**Ig-like domain-containing protein (A0A5F8APD5), Macaca mulatta**

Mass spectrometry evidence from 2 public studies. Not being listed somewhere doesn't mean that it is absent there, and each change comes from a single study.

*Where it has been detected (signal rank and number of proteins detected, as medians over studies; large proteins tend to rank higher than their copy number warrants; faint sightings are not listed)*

seminal plasma [rank 750 of 1600 (1 study)]

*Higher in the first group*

aqueous humor of rhesus macaques with porcine corneal xenografts; rejection ongoing vs surviving non-rejected graft: 2.7x (n=5)
aqueous humor of rhesus macaques with porcine corneal xenografts; graft rejection vs surviving non-rejected graft: 3.1x (n=5)